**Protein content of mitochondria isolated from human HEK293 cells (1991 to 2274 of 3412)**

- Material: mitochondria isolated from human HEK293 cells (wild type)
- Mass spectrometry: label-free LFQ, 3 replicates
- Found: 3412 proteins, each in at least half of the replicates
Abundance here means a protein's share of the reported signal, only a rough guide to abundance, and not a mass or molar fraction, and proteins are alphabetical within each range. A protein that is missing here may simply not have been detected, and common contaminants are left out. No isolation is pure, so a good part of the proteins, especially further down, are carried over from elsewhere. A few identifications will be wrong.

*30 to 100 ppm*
symbol,description,usual location
ABCF2,ATP-binding cassette sub-family F member 2,
AHCYL2,Adenosylhomocysteinase 3,cytoplasm and microsome
ALDH1L2,Mitochondrial 10-formyltetrahydrofolate dehydrogenase,mitochondrion
ARPC1A,Actin-related protein 2/3 complex subunit 1A,cytoplasm and cytoskeleton
CA12,Carbonic anhydrase 12,membrane and cell membrane
CACNA2D1,Voltage-dependent calcium channel subunit alpha-2/delta-1,membrane and cell membrane
CCNB1,G2/mitotic-specific cyclin-B1,cytoplasm and nucleus
CCPG1,Cell cycle progression protein 1,cytoplasmic granule membrane
CHMP4B,Charged multivesicular body protein 4b,cytoplasm and cytosol
CHMP6,Charged multivesicular body protein 6,endomembrane system and endosome membrane
CMC2,COX assembly mitochondrial protein 2 homolog,mitochondrion
CTSA,Lysosomal protective protein,lysosome
DGKE,Diacylglycerol kinase epsilon,membrane and cytoplasm
EIF3F,Eukaryotic translation initiation factor 3 subunit F,cytoplasm
EIF4H,Eukaryotic translation initiation factor 4H,cytoplasm and perinuclear region
EPS8,Epidermal growth factor receptor kinase substrate 8,cytoplasm and cell cortex
ERGIC2,Endoplasmic reticulum-Golgi intermediate compartment protein 2,endoplasmic reticulum and Golgi
ETHE1,"Persulfide dioxygenase ETHE1, mitochondrial",cytoplasm and nucleus
EXOC8,Exocyst complex component 8,cytoplasm and perinuclear region
FHOD1,FH1/FH2 domain-containing protein 1,cytoplasm and cytoskeleton
FYN,Tyrosine-protein kinase Fyn,cytoplasm and nucleus
GNAI1,Guanine nucleotide-binding protein G(i) subunit alpha-1,nucleus and cytoplasm
JPT2,Jupiter microtubule associated homolog 2,cytoplasm and nucleus
LIG3,DNA ligase 3,mitochondrion and nucleus
MBOAT7,Membrane-bound acylglycerophosphatidylinositol O-acyltransferase MBOAT7,endoplasmic reticulum
METTL17,"Ribosome assembly protein METTL17, mitochondrial",mitochondrion
MINPP1,Multiple inositol polyphosphate phosphatase 1,endoplasmic reticulum and secreted
MPV17,Mitochondrial inner membrane protein Mpv17,mitochondrion
MTRF1,"Peptide chain release factor 1, mitochondrial",mitochondrion
NAA10,N-alpha-acetyltransferase 10,cytoplasm and nucleus
NCS1,Neuronal calcium sensor 1,Golgi and postsynaptic density
NECAP1,Adaptin ear-binding coat-associated protein 1,cytoplasmic vesicle and clathrin-coated vesicle membrane
NUDT5,ADP-sugar pyrophosphatase,nucleus
NUMA1,Nuclear mitotic apparatus protein 1,nucleus and nucleoplasm
OMA1,"Metalloendopeptidase OMA1, mitochondrial",mitochondrion
PALM,Paralemmin-1,cell membrane and cell projection
PARL,"Presenilin-associated rhomboid-like protein, mitochondrial",mitochondrion and nucleus
PDPR,"Pyruvate dehydrogenase phosphatase regulatory subunit, mitochondrial",mitochondrion
PET100,"Protein PET100 homolog, mitochondrial",membrane and mitochondrion
PFAS,Phosphoribosylformylglycinamidine synthase,cytoplasm
PIGT,GPI-anchor transamidase component PIGT,endoplasmic reticulum
POLG2,DNA polymerase subunit gamma-2,mitochondrion
POMK,Protein O-mannose kinase,endoplasmic reticulum
PPP1R13B,Apoptosis-stimulating of p53 protein 1,cytoplasm and nucleus
PPP2R2A,Serine/threonine-protein phosphatase 2A 55 kDa regulatory subunit B alpha isoform,
PRPF19,Pre-mRNA-processing factor 19,nucleus and nucleoplasm
PSMB1,Proteasome subunit beta type-1,cytoplasm and nucleus
PSMC2,26S proteasome regulatory subunit 7,cytoplasm
PSMD1,26S proteasome non-ATPase regulatory subunit 1,
PSMD2,26S proteasome non-ATPase regulatory subunit 2,
PTPMT1,Phosphatidylglycerophosphatase and protein-tyrosine phosphatase 1,mitochondrion
RAC3,Ras-related C3 botulinum toxin substrate 3,cytoplasm and endomembrane system
RPA2,Replication protein A 32 kDa subunit,nucleus and pml body
SGPP1,Sphingosine-1-phosphate phosphatase 1,endoplasmic reticulum and cell membrane
SMIM8,Small integral membrane protein 8,membrane
SNRPD2,Small nuclear ribonucleoprotein Sm D2,cytoplasm and cytosol
SPART,Spartin,cytoplasm and midbody
SPINT2,Kunitz-type protease inhibitor 2,cell membrane and cytoplasm
SPRYD4,SPRY domain-containing protein 4,
SPTLC2,Serine palmitoyltransferase 2,endoplasmic reticulum
SRGAP2,SLIT-ROBO Rho GTPase-activating protein 2,cell membrane and cell projection
SRSF9,Serine/arginine-rich splicing factor 9,nucleus
STEAP3,Metalloreductase STEAP3,endosome membrane
STRN4,Striatin-4,cytoplasm
STX2,Syntaxin-2,membrane
STX5,Syntaxin-5,endoplasmic reticulum and Golgi
SURF1,Surfeit locus protein 1,mitochondrion
TAOK3,Serine/threonine-protein kinase TAO3,cytoplasm and cell membrane
TMEM9,Proton-transporting V-type ATPase complex assembly regulator TMEM9,lysosome and late endosome membrane
TRIOBP,TRIO and F-actin-binding protein,nucleus and cytoplasm
TRNT1,"CCA tRNA nucleotidyltransferase 1, mitochondrial",mitochondrion and cytoplasm
USP33,Ubiquitin carboxyl-terminal hydrolase 33,cytoplasm and perinuclear region
VPS25,Vacuolar protein-sorting-associated protein 25,cytoplasm and endosome membrane
VRK1,Serine/threonine-protein kinase VRK1,nucleus and cytoplasm
VTI1A,Vesicle transport through interaction with t-SNAREs homolog 1A,cytoplasmic vesicle and Golgi
WASF2,Actin-binding protein WASF2,cytoplasm and cytoskeleton
YIPF5,Protein YIPF5,endoplasmic reticulum and Golgi

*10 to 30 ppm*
gene name,protein name,usual location
ACP1,Low molecular weight phosphotyrosine protein phosphatase,cytoplasm
ACP2,Lysosomal acid phosphatase,lysosome
ADPRS,ADP-ribosylhydrolase ARH3,nucleus and cytoplasm
ALDOC,Fructose-bisphosphate aldolase C,
ALG6,"Dolichyl pyrophosphate Man9GlcNAc2 alpha-1,3-glucosyltransferase",endoplasmic reticulum
ALG8,"Dolichyl pyrophosphate Glc1Man9GlcNAc2 alpha-1,3-glucosyltransferase",endoplasmic reticulum
AMFR,E3 ubiquitin-protein ligase AMFR,endoplasmic reticulum
AP1G1,AP-1 complex subunit gamma-1,Golgi and cytoplasmic vesicle
APC,Adenomatous polyposis coli protein,cell junction and adherens junction
APRT,Adenine phosphoribosyltransferase,cytoplasm
ARFIP1,Arfaptin-1,Golgi
ARMCX3,Armadillo repeat-containing X-linked protein 3,mitochondrion and cytoplasm
ARPC5L,Actin-related protein 2/3 complex subunit 5-like protein,cytoplasm and cytoskeleton
AUH,"Methylglutaconyl-CoA hydratase, mitochondrial",mitochondrion
BCKDK,Branched-chain alpha-ketoacid dehydrogenase kinase,mitochondrion
BET1,BET1 homolog,endoplasmic reticulum and Golgi
BLMH,Bleomycin hydrolase,cytoplasm and cytoplasmic granule
BORCS6,BLOC-1-related complex subunit 6,lysosome
BUB3,Mitotic checkpoint protein BUB3,nucleus and chromosome
CAMK2D,Calcium/calmodulin-dependent protein kinase type II subunit delta,cell membrane and sarcolemma
CAMLG,Guided entry of tail-anchored proteins factor CAMLG,endoplasmic reticulum
CANT1,Soluble calcium-activated nucleotidase 1,endoplasmic reticulum and Golgi
CCDC88C,Protein Daple,cytoplasm and cell junction
CHD4,Chromodomain-helicase-DNA-binding protein 4,nucleus and cytoplasm
CKAP2,Cytoskeleton-associated protein 2,cytoplasm and cytoskeleton
CMPK1,UMP-CMP kinase,nucleus and cytoplasm
CNOT1,CCR4-NOT transcription complex subunit 1,cytoplasm and p-body
COASY,Bifunctional coenzyme A synthase,cytoplasm and mitochondrion
CSNK1E,Casein kinase I isoform epsilon,cytoplasm and nucleus
CTTNBP2NL,CTTNBP2 N-terminal-like protein,cell projection and lamellipodium
CYP20A1,Cytochrome P450 20A1,membrane
DMAC2,Distal membrane-arm assembly complex protein 2,mitochondrion
DMAC2L,"ATP synthase subunit s, mitochondrial",mitochondrion
DOCK11,Dedicator of cytokinesis protein 11,
DOLPP1,Dolichyldiphosphatase 1,endoplasmic reticulum
DTD1,D-aminoacyl-tRNA deacylase 1,nucleus and cytoplasm
DYNC1LI2,Cytoplasmic dynein 1 light intermediate chain 2,cytoplasm and cytoskeleton
EIF1/EIF1B,Eukaryotic translation initiation factor 1,cytoplasm
EIF3D,Eukaryotic translation initiation factor 3 subunit D,cytoplasm
EIF3J,Eukaryotic translation initiation factor 3 subunit J,cytoplasm
EIF3K,Eukaryotic translation initiation factor 3 subunit K,nucleus and cytoplasm
EIF4A3,Eukaryotic initiation factor 4A-III,nucleus and cytoplasm
ELOVL5,Very long chain fatty acid elongase 5,endoplasmic reticulum and cell projection
EMC10,ER membrane protein complex subunit 10,endoplasmic reticulum and secreted
ENPP4,Bis(5'-adenosyl)-triphosphatase ENPP4,cell membrane
ENSA,Alpha-endosulfine,cytoplasm
EPPK1,Epiplakin,cytoplasm and cytoskeleton
ERO1B,ERO1-like protein beta,endoplasmic reticulum
EXOC1,Exocyst complex component 1,midbody and midbody ring
EXOC3,Exocyst complex component 3,cytoplasm and perinuclear region
EXOG,"Nuclease EXOG, mitochondrial",mitochondrion
FASTKD3,"FAST kinase domain-containing protein 3, mitochondrial",mitochondrion
FBXL20,F-box/LRR-repeat protein 20,cytoplasm
FKBP7,Peptidyl-prolyl cis-trans isomerase FKBP7,endoplasmic reticulum
FLAD1,FAD synthase,mitochondrion and cytoplasm
FUBP1,Far upstream element-binding protein 1,nucleus
G3BP2,Ras GTPase-activating protein-binding protein 2,cytoplasm and stress granule
GDAP1,Ganglioside-induced differentiation-associated protein 1,mitochondrion and cytoplasm
GK2,Glycerol kinase 2,mitochondrion and cytoplasm
GLB1L2,Beta-galactosidase-1-like protein 2,secreted
GLCE,D-glucuronyl C5-epimerase,Golgi
GLE1,mRNA export factor GLE1,nucleus and cytoplasm
GLIPR2,Golgi-associated plant pathogenesis-related protein 1,Golgi
GLT8D1,Glycosyltransferase 8 domain-containing protein 1,membrane
GMPS,GMP synthase [glutamine-hydrolyzing],cytoplasm and cytosol
GPC6,Glypican-6,cell membrane and secreted
GPX8,Probable glutathione peroxidase 8,membrane
GRN,Progranulin,secreted and lysosome
GSPT1/GSPT2,Eukaryotic peptide chain release factor GTP-binding subunit ERF3A,
GXYLT1,Glucoside xylosyltransferase 1,membrane
HMGB3,High mobility group protein B3,nucleus and chromosome
HMGCS1,"Hydroxymethylglutaryl-CoA synthase, cytoplasmic",cytoplasm
HOMER1,Homer protein homolog 1,cytoplasm and postsynaptic density
HYCC1,Hyccin,cytoplasm and cytosol
IDH1,Isocitrate dehydrogenase [NADP] cytoplasmic,cytoplasm and cytosol
KCTD12,BTB/POZ domain-containing protein KCTD12,presynaptic cell membrane and postsynaptic cell membrane
KPNA6,Importin subunit alpha-7,
LAMTOR2,Ragulator complex protein LAMTOR2,late endosome membrane and lysosome
LAMTOR3,Ragulator complex protein LAMTOR3,late endosome membrane
LLGL2,LLGL scribble cell polarity complex component 2,cytoplasm
LNPK,Endoplasmic reticulum junction formation protein lunapark,endoplasmic reticulum
LPCAT3,Lysophospholipid acyltransferase 5,endoplasmic reticulum
LRFN1,Leucine-rich repeat and fibronectin type III domain-containing protein 1,membrane and synapse
LRRC8C,Volume-regulated anion channel subunit LRRC8C,cell membrane and endoplasmic reticulum
LRRC8D,Volume-regulated anion channel subunit LRRC8D,cell membrane and endoplasmic reticulum
LUZP1,Leucine zipper protein 1,cytoplasm and cytoskeleton
MANEAL,"Glycoprotein endo-alpha-1,2-mannosidase-like protein",Golgi
MAP2K1,Dual specificity mitogen-activated protein kinase kinase 1,cytoplasm and cytoskeleton
MAPK1,Mitogen-activated protein kinase 1,cytoplasm and cytoskeleton
METAP2,Methionine aminopeptidase 2,cytoplasm
METTL8,"tRNA N(3)-cytidine methyltransferase METTL8, mitochondrial",mitochondrion
MLYCD,"Malonyl-CoA decarboxylase, mitochondrial",cytoplasm and mitochondrion
MOB1A/MOB1B,MOB kinase activator 1A,
MRS2,"Magnesium transporter MRS2 homolog, mitochondrial",mitochondrion
MSRB2,"Methionine-R-sulfoxide reductase B2, mitochondrial",mitochondrion
MT-ND1,NADH-ubiquinone oxidoreductase chain 1,mitochondrion
MTFR1L,Mitochondrial fission regulator 1-like,mitochondrion
MTNAP1,Mitochondrial nucleoid-associated protein 1,mitochondrion
MTPN,Myotrophin,cytoplasm and nucleus
MTRF1L,"Peptide chain release factor 1-like, mitochondrial",mitochondrion
MTRFR,Mitochondrial translation release factor in rescue,mitochondrion
MYO1E,Unconventional myosin-Ie,cytoplasm and cytoskeleton
MYO5A,Unconventional myosin-Va,
NBAS,NBAS subunit of NRZ tethering complex,cytoplasm and endoplasmic reticulum
NDUFAF5,"Arginine-hydroxylase NDUFAF5, mitochondrial",mitochondrion
NDUFAF6,"NADH dehydrogenase (ubiquinone) complex I, assembly factor 6",mitochondrion and cytoplasm
NDUFB2,"NADH dehydrogenase [ubiquinone] 1 beta subcomplex subunit 2, mitochondrial",mitochondrion
NECAP2,Adaptin ear-binding coat-associated protein 2,cytoplasmic vesicle and clathrin-coated vesicle membrane
NEDD8,Ubiquitin-like protein NEDD8,nucleus
NHSL3,NHS-like protein 3,
NIBAN2,Protein Niban 2,cytoplasm and cytosol
NID1,Nidogen-1,secreted and extracellular space
NIF3L1,NIF3-like protein 1,cytoplasm and nucleus
NOLC1,Nucleolar and coiled-body phosphoprotein 1,nucleus and nucleolus
NRP1,Neuropilin-1,secreted and mitochondrion
NUP160,Nuclear pore complex protein Nup160,nucleus and nuclear pore complex
NUP188,Nucleoporin NUP188,nucleus and nuclear pore complex
OSBPL9,Oxysterol-binding protein-related protein 9,late endosome membrane and Golgi
OSGEPL1,"tRNA N6-adenosine threonylcarbamoyltransferase, mitochondrial",mitochondrion
OXSM,"3-oxoacyl-[acyl-carrier-protein] synthase, mitochondrial",mitochondrion
PARVA,Alpha-parvin,cell junction and focal adhesion
PCDH7,Protocadherin-7,cell membrane
PDCD10,Programmed cell death protein 10,cytoplasm and Golgi
PDLIM7,PDZ and LIM domain protein 7,cytoplasm and cytoskeleton
PDZD11,PDZ domain-containing protein 11,secreted and cytoplasm
PEX11B,Peroxisomal membrane protein 11B,peroxisome
PLSCR1,Phospholipid scramblase 1,cell membrane and nucleus
PPP1CA,Serine/threonine-protein phosphatase PP1-alpha catalytic subunit,cytoplasm and nucleus
PRKAR1A,cAMP-dependent protein kinase type I-alpha regulatory subunit,cell membrane
PRKCD,Protein kinase C delta type,cytoplasm and perinuclear region
PRKCI,Protein kinase C iota type,cytoplasm and membrane
PRKRA,Interferon-inducible double-stranded RNA-dependent protein kinase activator A,cytoplasm and perinuclear region
PRMT1,Protein arginine N-methyltransferase 1,nucleus and nucleoplasm
PRXL2A,Peroxiredoxin-like 2A,cytoplasm and secreted
PSMD6,26S proteasome non-ATPase regulatory subunit 6,
PUSL1,tRNA pseudouridine synthase-like 1,
PXMP2,Peroxisomal membrane protein 2,peroxisome
RAB31,Ras-related protein Rab-31,Golgi and early endosome
RAB4A,Ras-related protein Rab-4A,membrane and cytoplasm
RABL3,Rab-like protein 3,
RAP2A,Ras-related protein Rap-2a,midbody and cell projection
RBM8A,RNA-binding protein 8A,nucleus and cytoplasm
RFC2,Replication factor C subunit 2,nucleus
RNF167,E3 ubiquitin-protein ligase RNF167,lysosome and endosome membrane
RNH1,Ribonuclease inhibitor,cytoplasm and nucleus
RPL38,Large ribosomal subunit protein eL38,cytoplasm
RPS6KA3,Ribosomal protein S6 kinase alpha-3,nucleus and cytoplasm
RPUSD4,"Pseudouridylate synthase RPUSD4, mitochondrial",mitochondrion and nucleus
RRM1,Ribonucleoside-diphosphate reductase large subunit,cytoplasm
RTN1,Reticulon-1,endoplasmic reticulum and Golgi
SAFB,Scaffold attachment factor B1,nucleus
SDF2,Stromal cell-derived factor 2,secreted
SEC16A,Protein transport protein Sec16A,endoplasmic reticulum and Golgi
SGTA,Small glutamine-rich tetratricopeptide repeat-containing protein alpha,cytoplasm and nucleus
SH3GLB1,Endophilin-B1,cytoplasm and Golgi
SIL1,Nucleotide exchange factor SIL1,endoplasmic reticulum
SLC15A4,Solute carrier family 15 member 4,lysosome and endosome membrane
SLC19A1,Reduced folate transporter,cell membrane and apical cell membrane
SLC20A2,Sodium-dependent phosphate transporter 2,cell membrane and apical cell membrane
SLC25A25,Mitochondrial adenyl nucleotide antiporter SLC25A25,mitochondrion
SLC25A32,Solute carrier family 25 member 32,mitochondrion
SLC37A4,Glucose-6-phosphate exchanger SLC37A4,endoplasmic reticulum
SLC4A2,Anion exchange protein 2,apical cell membrane and basolateral cell membrane
SNAP29,Synaptosomal-associated protein 29,cytoplasm and Golgi
SNU13,NHP2-like protein 1,nucleus and nucleolus
SNX12,Sorting nexin-12,membrane
SORT1,Sortilin,Golgi and endosome membrane
SPG7,Mitochondrial inner membrane m-AAA protease component paraplegin,mitochondrion
SPRYD7,SPRY domain-containing protein 7,
SRP68,Signal recognition particle subunit SRP68,cytoplasm and nucleus
SRP72,Signal recognition particle subunit SRP72,cytoplasm and endoplasmic reticulum
SSB,Lupus La protein,nucleus
SSRP1,FACT complex subunit SSRP1,nucleus and nucleolus
STAM,Signal transducing adapter molecule 1,cytoplasm and early endosome membrane
STK11IP,Serine/threonine-protein kinase 11-interacting protein,cytoplasm
TAP2,Antigen peptide transporter 2,endoplasmic reticulum
TES,Testin,cytoplasm and cell junction
TM9SF1,Transmembrane 9 superfamily member 1,lysosome and cytoplasmic vesicle
TMED3,Transmembrane emp24 domain-containing protein 3,endoplasmic reticulum and Golgi
TMEM126B,"Complex I assembly factor TMEM126B, mitochondrial",mitochondrion
TMEM177,Transmembrane protein 177,mitochondrion
TMEM209,Transmembrane protein 209,membrane and nucleus
TMEM223,Transmembrane protein 223,mitochondrion
TMF1,TATA element modulatory factor,cytoplasm and nucleus
TMLHE,"Trimethyllysine dioxygenase, mitochondrial",mitochondrion
TMX4,Thioredoxin-related transmembrane protein 4,nucleus and endoplasmic reticulum
TRIP6,Thyroid receptor-interacting protein 6,cytoplasm and cytoskeleton
TRMT112,Multifunctional methyltransferase subunit TRM112-like protein,nucleus and nucleoplasm
TTC1,Tetratricopeptide repeat protein 1,
TTC13,Tetratricopeptide repeat protein 13,
TUBB8,Tubulin beta-8 chain,cytoplasm and cytoskeleton
TWF1,Twinfilin-1,cytoplasm and cytoskeleton
TXLNG,Gamma-taxilin,nucleus and cytoplasm
TXNDC15,Thioredoxin domain-containing protein 15,cell projection and cilium membrane
U2AF2,Splicing factor U2AF 65 kDa subunit,nucleus
UBAC2,Ubiquitin-associated domain-containing protein 2,endoplasmic reticulum
UBE2K,Ubiquitin-conjugating enzyme E2 K,cytoplasm
UBTD2,Ubiquitin domain-containing protein 2,cytoplasm
UFSP2,Ufm1-specific protease 2,endoplasmic reticulum and cytoplasm
UQCC4,Ubiquinol-cytochrome c reductase complex assembly factor 4,mitochondrion
VBP1,Prefoldin subunit 3,cytoplasm and nucleus
VKORC1L1,Vitamin K epoxide reductase complex subunit 1-like protein 1,endoplasmic reticulum
WLS,Protein wntless homolog,Golgi and cytoplasmic vesicle membrane
YIPF3,Protein YIPF3,cell membrane and cytoplasm
YTHDF2,YTH domain-containing family protein 2,cytoplasm and cytosol
ZDHHC20,Palmitoyltransferase ZDHHC20,Golgi and cell membrane
ZYX,Zyxin,cytoplasm and cytoskeleton